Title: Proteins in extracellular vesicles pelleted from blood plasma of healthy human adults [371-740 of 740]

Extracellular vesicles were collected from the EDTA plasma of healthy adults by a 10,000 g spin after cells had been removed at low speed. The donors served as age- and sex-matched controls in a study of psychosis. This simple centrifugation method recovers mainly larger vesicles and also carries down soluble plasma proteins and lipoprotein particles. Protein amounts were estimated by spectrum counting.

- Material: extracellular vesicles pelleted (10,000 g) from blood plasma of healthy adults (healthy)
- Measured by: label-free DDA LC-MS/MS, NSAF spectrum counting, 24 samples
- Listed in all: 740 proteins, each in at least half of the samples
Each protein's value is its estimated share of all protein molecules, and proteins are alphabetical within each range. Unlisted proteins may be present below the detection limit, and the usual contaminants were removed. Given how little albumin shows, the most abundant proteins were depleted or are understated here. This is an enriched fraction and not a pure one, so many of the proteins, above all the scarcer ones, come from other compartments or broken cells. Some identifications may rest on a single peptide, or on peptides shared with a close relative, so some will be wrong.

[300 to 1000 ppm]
gene	accession	name	annotated in
ABCF1	Q8NE71	ATP-binding cassette sub-family F member 1	cytoplasm and nucleus
ABI1	Q8IZP0	Abl interactor 1	cytoplasm and nucleus
ACTN4	O43707	Alpha-actinin-4	nucleus and cytoplasm
ACTR1A	P61163	Alpha-centractin	cytoplasm and cytoskeleton
ADAM10	O14672	Disintegrin and metalloproteinase domain-containing protein 10	cell membrane and Golgi
ADD1	P35611	Alpha-adducin	cytoplasm and cytoskeleton
AHCY	P23526	Adenosylhomocysteinase	cytoplasm and melanosome
AK1	P00568	Adenylate kinase isoenzyme 1	cytoplasm
ALOX12	P18054	Polyunsaturated fatty acid lipoxygenase ALOX12	cytoplasm and cytosol
ANK1	P16157	Ankyrin-1	cytoplasm and cytoskeleton
ANXA11	P50995	Annexin A11	cytoplasm and melanosome
ANXA2	P07355	Annexin A2	secreted and extracellular space
ANXA3	P12429	Annexin A3	
ANXA5	P08758	Annexin A5	
APOF	Q13790	Apolipoprotein F	secreted
ARF4	P18085	ADP-ribosylation factor 4	Golgi and membrane
ARF6	P62330	ADP-ribosylation factor 6	cytoplasm and cytosol
ARHGAP1	Q07960	Rho GTPase-activating protein 1	cytoplasm
ATP2A3	Q93084	Sarcoplasmic/endoplasmic reticulum calcium ATPase 3	nucleus and endoplasmic reticulum
ATP5MG	O75964	ATP synthase F(0) complex subunit g, mitochondrial	mitochondrion
ATP5PB	P24539	ATP synthase peripheral stalk subunit b, mitochondrial	mitochondrion
ATP5PD	O75947	ATP synthase peripheral stalk subunit d, mitochondrial	mitochondrion
BID	P55957	BH3-interacting domain death agonist	cytoplasm and mitochondrion
C1RL	Q9NZP8	Complement C1r subcomponent-like protein	secreted
C2	P06681	Complement C2	secreted and cell surface
C4A	P0C0L4	Complement C4-A	secreted and synapse
C4B	P0C0L5	Complement C4-B	secreted and synapse
C5	P01031	Complement C5	secreted and target cell membrane
C6	P13671	Complement component C6	secreted and target cell membrane
C7	P10643	Complement component C7	secreted and target cell membrane
C8A	P07357	Complement component C8 alpha chain	secreted and target cell membrane
C8B	P07358	Complement component C8 beta chain	secreted and target cell membrane
CALD1	Q05682	Caldesmon	cytoplasm and cytoskeleton
CAMP	P49913	Cathelicidin antimicrobial peptide	secreted and vesicle
CAPN1	P07384	Calpain-1 catalytic subunit	cytoplasm and cell membrane
CCT2	P78371	T-complex protein 1 subunit beta	cytoplasm
CCT3	P49368	T-complex protein 1 subunit gamma	cytoplasm
CCT5	P48643	T-complex protein 1 subunit epsilon	cytoplasm and cytoskeleton
CCT6A	P40227	T-complex protein 1 subunit zeta	cytoplasm
CCT7	Q99832	T-complex protein 1 subunit eta	cytoplasm
CCT8	P50990	T-complex protein 1 subunit theta	cytoplasm and cytoskeleton
CD55	P08174	Complement decay-accelerating factor	cell membrane and secreted
CD84	Q9UIB8	SLAM family member 5	cell membrane
CFP	P27918	Properdin	secreted
CNDP1	Q96KN2	Beta-Ala-His dipeptidase	secreted
COPZ1	P61923	Coatomer subunit zeta-1	cytoplasm and Golgi
COX4I1	P13073	Cytochrome c oxidase subunit 4 isoform 1, mitochondrial	mitochondrion
CPB2	Q96IY4	Carboxypeptidase B2	secreted
CPN1	P15169	Carboxypeptidase N catalytic chain	secreted and extracellular space
CRKL	P46109	Crk-like protein	
CST3	P01034	Cystatin-C	secreted
CTTN	Q14247	Src substrate cortactin	cytoplasm and cytoskeleton
DBN1	Q16643	Drebrin	cytoplasm and cell projection
DBNL	Q9UJU6	Drebrin-like protein	cytoplasm and cytoskeleton
DCTN2	Q13561	Dynactin subunit 2	cytoplasm and cytoskeleton
DMTN	Q08495	Dematin	cytoplasm and cytosol
DNM1L	O00429	Dynamin-1-like protein	cytoplasm and cytosol
DUSP3	P51452	Dual specificity protein phosphatase 3	nucleus and cytoplasm
ECM1	Q16610	Extracellular matrix protein 1	secreted and extracellular space
EEF1A1	P68104	Elongation factor 1-alpha 1	cytoplasm and nucleus
EEF1D	P29692	Elongation factor 1-delta	nucleus
EEF1G	P26641	Elongation factor 1-gamma	
EHD1	Q9H4M9	EH domain-containing protein 1	recycling endosome membrane and early endosome membrane
EMILIN1	Q9Y6C2	EMILIN-1	secreted and extracellular space
ENO2	P09104	Gamma-enolase	cytoplasm and cell membrane
EPB41	P11171	Protein 4.1	cytoplasm and cytoskeleton
ERP29	P30040	Endoplasmic reticulum resident protein 29	endoplasmic reticulum and melanosome
ERP44	Q9BS26	Endoplasmic reticulum resident protein 44	endoplasmic reticulum
ESAM	Q96AP7	Endothelial cell-selective adhesion molecule	cell junction and adherens junction
ESD	P10768	S-formylglutathione hydrolase	cytoplasm and cytoplasmic vesicle
F10	P00742	Coagulation factor X	secreted
F13B	P05160	Coagulation factor XIII B chain	secreted
F5	P12259	Coagulation factor V	secreted
F9	P00740	Coagulation factor IX	secreted
FBLN1	P23142	Fibulin-1	secreted and extracellular space
FETUB	Q9UGM5	Fetuin-B	secreted
FLNA	P21333	Filamin-A	cytoplasm and cell cortex
FLOT1	O75955	Flotillin-1	cell membrane and endosome
FLOT2	Q14254	Flotillin-2	cell membrane and membrane
FN1	P02751	Fibronectin	secreted and extracellular space
FN3K	Q9H479	Fructosamine-3-kinase	
FYB1	O15117	FYN-binding protein 1	cytoplasm and nucleus
G6PD	P11413	Glucose-6-phosphate 1-dehydrogenase	cytoplasm and cytosol
GDI2	P50395	Rab GDP dissociation inhibitor beta	cytoplasm and membrane
GMFG	O60234	Glia maturation factor gamma	
GMPR	P36959	GMP reductase 1	
GNA13	Q14344	Guanine nucleotide-binding protein subunit alpha-13	cell membrane and melanosome
GNAI3	P08754	Guanine nucleotide-binding protein G(i) subunit alpha-3	cytoplasm and cell membrane
GNAZ	P19086	Guanine nucleotide-binding protein G(z) subunit alpha	membrane
GNB4	Q9HAV0	Guanine nucleotide-binding protein subunit beta-4	
GP6	Q9HCN6	Platelet glycoprotein VI	cell membrane
GPI	P06744	Glucose-6-phosphate isomerase	cytoplasm and secreted
GPSM3	Q9Y4H4	G-protein-signaling modulator 3	cytoplasm
GSR	P00390	Glutathione reductase, mitochondrial	mitochondrion and cytoplasm
H2BC12	O60814	Histone H2B type 1-K	nucleus and chromosome
HADH	Q16836	Hydroxyacyl-coenzyme A dehydrogenase, mitochondrial	mitochondrion
HADHB	P55084	Trifunctional enzyme subunit beta, mitochondrial	mitochondrion and endoplasmic reticulum
HINT2	Q9BX68	Adenosine 5'-monophosphoramidase HINT2	mitochondrion
HLA-A	P04439	HLA class I histocompatibility antigen, A alpha chain	cell membrane and endoplasmic reticulum
HLA-B	P01889	HLA class I histocompatibility antigen, B alpha chain	cell membrane and endoplasmic reticulum
HPRT1	P00492	Hypoxanthine-guanine phosphoribosyltransferase	cytoplasm
HPSE	Q9Y251	Heparanase	lysosome and secreted
HSD17B10	Q99714	3-hydroxyacyl-CoA dehydrogenase type-2	mitochondrion
HSP90AA1	P07900	Heat shock protein HSP 90-alpha	nucleus and cytoplasm
HSP90AB1	P08238	Heat shock protein HSP 90-beta	cytoplasm and melanosome
HSP90B1	P14625	Endoplasmin	endoplasmic reticulum and sarcoplasmic reticulum lumen
HSPA1A	P0DMV8	Heat shock 70 kDa protein 1A	cytoplasm and nucleus
HSPD1	P10809	60 kDa heat shock protein, mitochondrial	mitochondrion
IGF2	P01344	Insulin-like growth factor 2	secreted
ITGA2	P17301	Integrin alpha-2	membrane
ITGA6	P23229	Integrin alpha-6	cell membrane
ITIH3	Q06033	Inter-alpha-trypsin inhibitor heavy chain H3	secreted
JAM3	Q9BX67	Junctional adhesion molecule C	cell membrane and cell junction
KIF2A	O00139	Kinesin-like protein KIF2A	cytoplasm and cytoskeleton
KLKB1	P03952	Plasma kallikrein	secreted
KPNB1	Q14974	Importin subunit beta-1	cytoplasm and nucleus
LCAT	P04180	Phosphatidylcholine-sterol acyltransferase	secreted
LCP1	P13796	Plastin-2	cytoplasm and cytoskeleton
LCP2	Q13094	Lymphocyte cytosolic protein 2	cytoplasm
LGALS3BP	Q08380	Galectin-3-binding protein	secreted and extracellular space
LTBP1	Q14766	Latent-transforming growth factor beta-binding protein 1	secreted and extracellular space
LYN	P07948	Tyrosine-protein kinase Lyn	cell membrane and nucleus
MANF	P55145	Mesencephalic astrocyte-derived neurotrophic factor	secreted and endoplasmic reticulum
MASP1	P48740	Mannan-binding lectin serine protease 1	secreted
MDH2	P40926	Malate dehydrogenase, mitochondrial	mitochondrion
ME2	P23368	NAD-dependent malic enzyme, mitochondrial	mitochondrion
MLEC	Q14165	Malectin	endoplasmic reticulum
MMRN1	Q13201	Multimerin-1	secreted
MPP1	Q00013	55 kDa erythrocyte membrane protein	cell membrane and cell projection
MYADM	Q96S97	Myeloid-associated differentiation marker	membrane
MYH9	P35579	Myosin-9	cytoplasm and cytoskeleton
NAP1L4	Q99733	Nucleosome assembly protein 1-like 4	nucleus and cytoplasm
NAPA	P54920	Alpha-soluble NSF attachment protein	cell membrane
NCK2	O43639	Cytoplasmic protein NCK2	cytoplasm and endoplasmic reticulum
NHERF1	O14745	Na(+)/H(+) exchange regulatory cofactor NHE-RF1	cytoplasm and apical cell membrane
NRAS	P01111	GTPase NRas	cell membrane and Golgi
P4HB	P07237	Protein disulfide-isomerase	endoplasmic reticulum and melanosome
PCBP1	Q15365	Poly(rC)-binding protein 1	nucleus and cytoplasm
PECAM1	P16284	Platelet endothelial cell adhesion molecule	cell membrane and membrane raft
PGD	P52209	6-phosphogluconate dehydrogenase, decarboxylating	cytoplasm
PGLS	O95336	6-phosphogluconolactonase	cytoplasm
PHB1	P35232	Prohibitin 1	mitochondrion and nucleus
PIP4K2A	P48426	Phosphatidylinositol 5-phosphate 4-kinase type-2 alpha	cell membrane and nucleus
POTEJ	P0CG39	POTE ankyrin domain family member J	
PPP1CA	P62136	Serine/threonine-protein phosphatase PP1-alpha catalytic subunit	cytoplasm and nucleus
PPP1CC	P36873	Serine/threonine-protein phosphatase PP1-gamma catalytic subunit	cytoplasm and nucleus
PRDX4	Q13162	Peroxiredoxin-4	cytoplasm and endoplasmic reticulum
PRNP	P04156	Major prion protein	cell membrane and Golgi
PSAP	P07602	Prosaposin	lysosome and secreted
PSMA4	P25789	Proteasome subunit alpha type-4	cytoplasm and nucleus
PSMA5	P28066	Proteasome subunit alpha type-5	cytoplasm and nucleus
PSMA6	P60900	Proteasome subunit alpha type-6	cytoplasm and nucleus
PSMA7	O14818	Proteasome subunit alpha type-7	cytoplasm and nucleus
PSMB1	P20618	Proteasome subunit beta type-1	cytoplasm and nucleus
PSMB3	P49720	Proteasome subunit beta type-3	cytoplasm and nucleus
PSMB4	P28070	Proteasome subunit beta type-4	cytoplasm and nucleus
PSME1	Q06323	Proteasome activator complex subunit 1	
PSME2	Q9UL46	Proteasome activator complex subunit 2	
PSTPIP2	Q9H939	Proline-serine-threonine phosphatase-interacting protein 2	cytoplasm and membrane
PTGES3	Q15185	Prostaglandin E synthase 3	cytoplasm
PTGS1	P23219	Prostaglandin G/H synthase 1	microsome membrane and endoplasmic reticulum
PTPN6	P29350	Tyrosine-protein phosphatase non-receptor type 6	cytoplasm and nucleus
PTPRJ	Q12913	Receptor-type tyrosine-protein phosphatase eta	cell membrane and cell projection
PTTG1IP	P53801	Pituitary tumor-transforming gene 1 protein-interacting protein	membrane and cytoplasm
RAB21	Q9UL25	Ras-related protein Rab-21	endoplasmic reticulum and Golgi
RAB32	Q13637	Ras-related protein Rab-32	mitochondrion and cytoplasmic vesicle
RAB6A	P20340	Ras-related protein Rab-6A	Golgi and cytoplasmic vesicle
RALA	P11233	Ras-related protein Ral-A	cell membrane and cleavage furrow
RASA3	Q14644	Ras GTPase-activating protein 3	cell membrane
RASGRP2	Q7LDG7	RAS guanyl-releasing protein 2	cytoplasm and cytosol
RDH11	Q8TC12	Retinol dehydrogenase 11	endoplasmic reticulum
RGS10	O43665	Regulator of G-protein signaling 10	cytoplasm and cytosol
RHAG	Q02094	Ammonium transporter Rh type A	membrane
RHCE	P18577	Blood group Rh(CE) polypeptide	membrane
RHOG	P84095	Rho-related GTP-binding protein RhoG	cell membrane
RNH1	P13489	Ribonuclease inhibitor	cytoplasm and nucleus
RRAS	P10301	Ras-related protein R-Ras	cell membrane
SAA1	P0DJI8	Serum amyloid A-1 protein	secreted
SAR1A	Q9NR31	Small COPII coat GTPase SAR1A	endoplasmic reticulum and Golgi
SCAMP2	O15127	Secretory carrier-associated membrane protein 2	Golgi and recycling endosome membrane
SELENOP	P49908	Selenoprotein P	secreted
SELL	P14151	L-selectin	cell membrane
SEPTIN11	Q9NVA2	Septin-11	cytoplasm and cytoskeleton
SEPTIN2	Q15019	Septin-2	cytoplasm and cytoskeleton
SEPTIN6	Q14141	Septin-6	cytoplasm and cytoskeleton
SEPTIN7	Q16181	Septin-7	cytoplasm and chromosome
SERPINA10	Q9UK55	Protein Z-dependent protease inhibitor	secreted
SERPINB6	P35237	Serpin B6	cytoplasm
SKAP2	O75563	Src kinase-associated phosphoprotein 2	cytoplasm
SLC25A3	Q00325	Solute carrier family 25 member 3	mitochondrion
SLC25A6	P12236	ADP/ATP translocase 3	mitochondrion and membrane
SLC44A1	Q8WWI5	Choline transporter-like protein 1	cell membrane and mitochondrion
SPN	P16150	Leukosialin	membrane and cell projection
STK24	Q9Y6E0	Serine/threonine-protein kinase 24	cytoplasm and nucleus
STX7	O15400	Syntaxin-7	early endosome membrane
STXBP2	Q15833	Syntaxin-binding protein 2	
TAPBP	O15533	Tapasin	endoplasmic reticulum
TBXAS1	P24557	Thromboxane-A synthase	endoplasmic reticulum
TGFB1	P01137	Transforming growth factor beta-1 proprotein	secreted and extracellular space
TGFB1I1	O43294	Transforming growth factor beta-1-induced transcript 1 protein	cell junction and focal adhesion
TIMP1	P01033	Metalloproteinase inhibitor 1	secreted
TKT	P29401	Transketolase	
TLN1	Q9Y490	Talin-1	cell projection and ruffle membrane
TMEM109	Q9BVC6	Voltage-gated monoatomic cation channel TMEM109	nucleus and endoplasmic reticulum
TMEM40	Q8WWA1	Transmembrane protein 40	membrane
TMOD3	Q9NYL9	Tropomodulin-3	cytoplasm and cytoskeleton
TPD52L2	O43399	Tumor protein D54	
TPM2	P07951	Tropomyosin beta chain	cytoplasm and cytoskeleton
TPT1	P13693	Translationally-controlled tumor protein	cytoplasm
TSPAN33	Q86UF1	Tetraspanin-33	cell membrane and cell junction
TSPAN9	O75954	Tetraspanin-9	membrane
TWF2	Q6IBS0	Twinfilin-2	cytoplasm and cytoskeleton
TYMP	P19971	Thymidine phosphorylase	
VAMP8	Q9BV40	Vesicle-associated membrane protein 8	lysosome and early endosome membrane
VAPA	Q9P0L0	Vesicle-associated membrane protein-associated protein A	endoplasmic reticulum and cell membrane
VCP	P55072	Transitional endoplasmic reticulum ATPase	cytoplasm and cytosol
VDAC1	P21796	Non-selective voltage-gated ion channel VDAC1	mitochondrion and cell membrane
VDAC2	P45880	Non-selective voltage-gated ion channel VDAC2	mitochondrion and membrane
VDAC3	Q9Y277	Non-selective voltage-gated ion channel VDAC3	mitochondrion and membrane
WAS	P42768	Actin nucleation-promoting factor WAS	cytoplasm and cytoskeleton
WASF2	Q9Y6W5	Actin-binding protein WASF2	cytoplasm and cytoskeleton

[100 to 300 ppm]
gene	protein id	name	annotated in
AARS1	P49588	Alanine--tRNA ligase, cytoplasmic	cytoplasm and nucleus
ACLY	P53396	ATP-citrate synthase	cytoplasm and cytosol
ADD2	P35612	Beta-adducin	cytoplasm and cytoskeleton
ADH5	P11766	Alcohol dehydrogenase class-3	cytoplasm
ALDH16A1	Q8IZ83	Aldehyde dehydrogenase family 16 member A1	
AP2B1	P63010	AP-2 complex subunit beta	cell membrane and membrane
APEH	P13798	Acylamino-acid-releasing enzyme	cytoplasm
APMAP	Q9HDC9	Adipocyte plasma membrane-associated protein	membrane
APOB	P04114	Apolipoprotein B-100	cytoplasm and secreted
APP	P05067	Amyloid-beta precursor protein	cell membrane and membrane
ARHGAP18	Q8N392	Rho GTPase-activating protein 18	cytoplasm
ARHGAP45	Q92619	Rho GTPase-activating protein 45	cytoplasm and cell projection
ARHGAP6	O43182	Rho GTPase-activating protein 6	cytoplasm
ATIC	P31939	Bifunctional purine biosynthesis protein ATIC	cytoplasm and cytosol
ATP1A1	P05023	Sodium/potassium-transporting ATPase subunit alpha-1	cell membrane and basolateral cell membrane
ATP2A2	P16615	Sarcoplasmic/endoplasmic reticulum calcium ATPase 2	endoplasmic reticulum and sarcoplasmic reticulum membrane
ATP6V1A	P38606	V-type proton ATPase catalytic subunit A	cytoplasm and cytosol
ATRN	O75882	Attractin	cell membrane and secreted
BCAP31	P51572	B-cell receptor-associated protein 31	endoplasmic reticulum
BCHE	P06276	Cholinesterase	secreted
BTK	Q06187	Tyrosine-protein kinase BTK	cytoplasm and cell membrane
CAB39	Q9Y376	Calcium-binding protein 39	cytoplasm
CAND1	Q86VP6	Cullin-associated NEDD8-dissociated protein 1	cytoplasm and nucleus
CCT4	P50991	T-complex protein 1 subunit delta	cytoplasm and melanosome
CD44	P16070	CD44 antigen	cell membrane and cell projection
CDC5L	Q99459	Cell division cycle 5-like protein	nucleus and cytoplasm
CLEC1B	Q9P126	C-type lectin domain family 1 member B	membrane
CLTC	Q00610	Clathrin heavy chain 1	cytoplasmic vesicle membrane and membrane
CNDP2	Q96KP4	Cytosolic non-specific dipeptidase	cytoplasm
CNST	Q6PJW8	Consortin	cell membrane and Golgi
COPS3	Q9UNS2	COP9 signalosome complex subunit 3	cytoplasm and nucleus
CPE	P16870	Carboxypeptidase E	cytoplasmic vesicle and secretory vesicle
CPNE1	Q99829	Copine-1	nucleus and cytoplasm
CRLF3	Q8IUI8	Cytokine receptor-like factor 3	cytoplasm
CSK	P41240	Tyrosine-protein kinase CSK	cytoplasm and cell membrane
CTSD	P07339	Cathepsin D	lysosome and melanosome
CYFIP1	Q7L576	Cytoplasmic FMR1-interacting protein 1	cytoplasm and perinuclear region
DAAM1	Q9Y4D1	Disheveled-associated activator of morphogenesis 1	cytoplasm and cytoskeleton
DARS1	P14868	Aspartate--tRNA ligase, cytoplasmic	cytoplasm and cytosol
DDOST	P39656	Dolichyl-diphosphooligosaccharide--protein glycosyltransferase 48 kDa subunit	endoplasmic reticulum
DECR1	Q16698	2,4-dienoyl-CoA reductase [(3E)-enoyl-CoA-producing], mitochondrial	mitochondrion
DIAPH1	O60610	Protein diaphanous homolog 1	cell membrane and cell projection
DNAJA2	O60884	DnaJ homolog subfamily A member 2	membrane
DOK3	Q7L591	Docking protein 3	cytoplasm and cell membrane
DPYSL2	Q16555	Dihydropyrimidinase-related protein 2	cytoplasm and cytosol
EFEMP1	Q12805	EGF-containing fibulin-like extracellular matrix protein 1	secreted and extracellular space
ESYT1	Q9BSJ8	Extended synaptotagmin-1	endoplasmic reticulum and cell membrane
F11	P03951	Coagulation factor XI	secreted
FHOD1	Q9Y613	FH1/FH2 domain-containing protein 1	cytoplasm and cytoskeleton
GANAB	Q14697	Neutral alpha-glucosidase AB	endoplasmic reticulum and Golgi
GNAS	P63092	Guanine nucleotide-binding protein G(s) subunit alpha isoforms short	cell membrane
GPD2	P43304	Glycerol-3-phosphate dehydrogenase, mitochondrial	mitochondrion
GPLD1	P80108	Phosphatidylinositol-glycan-specific phospholipase D	secreted
HEATR4	Q86WZ0	HEAT repeat-containing protein 4	
HGFAC	Q04756	Hepatocyte growth factor activator serine protease	secreted
HK1	P19367	Hexokinase-1	mitochondrion and cytoplasm
HNRNPK	P61978	Heterogeneous nuclear ribonucleoprotein K	cytoplasm and nucleus
HSD17B4	P51659	Peroxisomal multifunctional enzyme type 2	peroxisome
HSPA9	P38646	Stress-70 protein, mitochondrial	mitochondrion and nucleus
IGHD	P01880	Immunoglobulin heavy constant delta	secreted and cell membrane
IGLL1	P15814	Immunoglobulin lambda-like polypeptide 1	endoplasmic reticulum and secreted
INF2	Q27J81	Inverted formin-2	cytoplasm and perinuclear region
IQGAP2	Q13576	Ras GTPase-activating-like protein IQGAP2	
LAMP1	P11279	Lysosome-associated membrane glycoprotein 1	lysosome and endosome membrane
LAMP2	P13473	Lysosome-associated membrane glycoprotein 2	lysosome and endosome membrane
LAP3	P28838	Cytosol aminopeptidase	cytoplasm
LMAN2	Q12907	Vesicular integral-membrane protein VIP36	endoplasmic reticulum and Golgi
MASP2	O00187	Mannan-binding lectin serine protease 2	secreted
MAVS	Q7Z434	Mitochondrial antiviral-signaling protein	mitochondrion and peroxisome
MCU	Q8NE86	Calcium uniporter protein, mitochondrial	mitochondrion
MOB1B	Q7L9L4	MOB kinase activator 1B	cytoplasm and nucleus
NCKAP1	Q9Y2A7	Nck-associated protein 1	cell membrane and cell projection
NEXN	Q0ZGT2	Nexilin	cytoplasm and cytoskeleton
NID1	P14543	Nidogen-1	secreted and extracellular space
NNT	Q13423	NAD(P) transhydrogenase, mitochondrial	mitochondrion
OSTF1	Q92882	Osteoclast-stimulating factor 1	cytoplasm
OTUB1	Q96FW1	Ubiquitin thioesterase OTUB1	cytoplasm
P0DOX3	P0DOX3	Immunoglobulin delta heavy chain	secreted and cell membrane
P0DOX4	P0DOX4	Immunoglobulin epsilon heavy chain	secreted and cell membrane
PA2G4	Q9UQ80	Proliferation-associated protein 2G4	cytoplasm and nucleus
PACSIN2	Q9UNF0	Protein kinase C and casein kinase substrate in neurons protein 2	cytoplasm and cytoskeleton
PAICS	P22234	Bifunctional phosphoribosylaminoimidazole carboxylase/phosphoribosylaminoimidazole succinocarboxamide synthetase	
PCBP2	Q15366	Poly(rC)-binding protein 2	nucleus and cytoplasm
PDCD6IP	Q8WUM4	Programmed cell death 6-interacting protein	cytoplasm and cytosol
PDE5A	O76074	cGMP-specific 3',5'-cyclic phosphodiesterase	
PDIA5	Q14554	Protein disulfide-isomerase A5	endoplasmic reticulum
PDLIM5	Q96HC4	PDZ and LIM domain protein 5	postsynaptic density and presynapse
PDLIM7	Q9NR12	PDZ and LIM domain protein 7	cytoplasm and cytoskeleton
PEAR1	Q5VY43	Platelet endothelial aggregation receptor 1	cell membrane and cell projection
PFKP	Q01813	ATP-dependent 6-phosphofructokinase, platelet type	cytoplasm
PGM1	P36871	Phosphoglucomutase-1	cytoplasm
PPP2R1A	P30153	Serine/threonine-protein phosphatase 2A 65 kDa regulatory subunit A alpha isoform	cytoplasm and nucleus
PRKACA	P17612	cAMP-dependent protein kinase catalytic subunit alpha	cytoplasm and cell membrane
PRKCB	P05771	Protein kinase C beta type	cytoplasm and nucleus
PRKCD	Q05655	Protein kinase C delta type	cytoplasm and perinuclear region
PRKCSH	P14314	Glucosidase 2 subunit beta	endoplasmic reticulum
PSMA1	P25786	Proteasome subunit alpha type-1	cytoplasm and nucleus
PSMF1	Q92530	Proteasome inhibitor PI31 subunit	cytoplasm and endoplasmic reticulum
PTPN12	Q05209	Tyrosine-protein phosphatase non-receptor type 12	cytoplasm and cell junction
PTPRC	P08575	Receptor-type tyrosine-protein phosphatase C	cell membrane and membrane raft
PYGB	P11216	Glycogen phosphorylase, brain form	
RAB5B	P61020	Ras-related protein Rab-5B	cell membrane and early endosome membrane
RAP1GAP2	Q684P5	Rap1 GTPase-activating protein 2	cytoplasm and perinuclear region
RGS18	Q9NS28	Regulator of G-protein signaling 18	cytoplasm
ROCK2	O75116	Rho-associated protein kinase 2	cytoplasm and cell membrane
RPN1	P04843	Dolichyl-diphosphooligosaccharide--protein glycosyltransferase subunit 1	endoplasmic reticulum and melanosome
RPN2	P04844	Dolichyl-diphosphooligosaccharide--protein glycosyltransferase subunit 2	endoplasmic reticulum
RTN4	Q9NQC3	Reticulon-4	endoplasmic reticulum and cell membrane
SACM1L	Q9NTJ5	Phosphatidylinositol-3-phosphatase SAC1	endoplasmic reticulum and Golgi
SERPINB9	P50453	Serpin B9	cytoplasm
SERPINE1	P05121	Plasminogen activator inhibitor 1	secreted
SLC44A2	Q8IWA5	Choline transporter-like protein 2	cell membrane and mitochondrion
SPTA1	P02549	Spectrin alpha chain, erythrocytic 1	cytoplasm and cytoskeleton
SPTB	P11277	Spectrin beta chain, erythrocytic	cytoplasm and cytoskeleton
ST13	P50502	Hsc70-interacting protein	cytoplasm
STIM1	Q13586	Stromal interaction molecule 1	cell membrane and endoplasmic reticulum
STXBP3	O00186	Syntaxin-binding protein 3	cytoplasm and cytosol
SULT1A3	P0DMM9	Sulfotransferase 1A3	cytoplasm
SYTL4	Q96C24	Synaptotagmin-like protein 4	membrane and cell membrane
TCP1	P17987	T-complex protein 1 subunit alpha	cytoplasm and cytosol
TFG	Q92734	Protein TFG	endoplasmic reticulum
TMOD1	P28289	Tropomodulin-1	cytoplasm and cytoskeleton
TOR4A	Q9NXH8	Torsin-4A	membrane
TRIM58	Q8NG06	E3 ubiquitin-protein ligase TRIM58	
UBA1	P22314	Ubiquitin-like modifier-activating enzyme 1	cytoplasm and mitochondrion
UBA7	P41226	Ubiquitin-like modifier-activating enzyme 7	cytoplasm and nucleus
UBASH3B	Q8TF42	Ubiquitin-associated and SH3 domain-containing protein B	cytoplasm and nucleus
UBB	P0CG47	Polyubiquitin-B	cytoplasm and nucleus
UGP2	Q16851	UTP--glucose-1-phosphate uridylyltransferase	cytoplasm
UNC13D	Q70J99	Protein unc-13 homolog D	cytoplasm and membrane
USP5	P45974	Ubiquitin carboxyl-terminal hydrolase 5	cytoplasm and stress granule
VWF	P04275	von Willebrand factor	secreted and extracellular space
WDR44	Q5JSH3	WD repeat-containing protein 44	cytoplasm and cytosol
YARS1	P54577	Tyrosine--tRNA ligase, cytoplasmic	cytoplasm and nucleus

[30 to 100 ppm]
gene	accession	protein	annotated in
ADD3	Q9UEY8	Gamma-adducin	cytoplasm and cytoskeleton
ANXA6	P08133	Annexin A6	cytoplasm and melanosome
CPT1A	P50416	Carnitine O-palmitoyltransferase 1, liver isoform	mitochondrion
DNM2	P50570	Dynamin-2	cytoplasm and cytoskeleton
ECE1	P42892	Endothelin-converting enzyme 1	cell membrane
ERBIN	Q96RT1	Erbin	cell junction and hemidesmosome
FASN	P49327	Fatty acid synthase	cytoplasm and melanosome
LRBA	P50851	Lipopolysaccharide-responsive and beige-like anchor protein	cell membrane and endoplasmic reticulum
LTF	P02788	Lactotransferrin	secreted and cytoplasmic granule
MYLK	Q15746	Myosin light chain kinase, smooth muscle	cytoplasm and cell projection
MYO1C	O00159	Unconventional myosin-Ic	cytoplasm and nucleus
NCKAP1L	P55160	Nck-associated protein 1-like	cell membrane and cytoplasm
PYGL	P06737	Glycogen phosphorylase, liver form	cytoplasm and cytosol
UBE2O	Q9C0C9	(E3-independent) E2 ubiquitin-conjugating enzyme	cytoplasm and nucleus

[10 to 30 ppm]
gene name	accession	name
LPA	P08519	Apolipoprotein(a)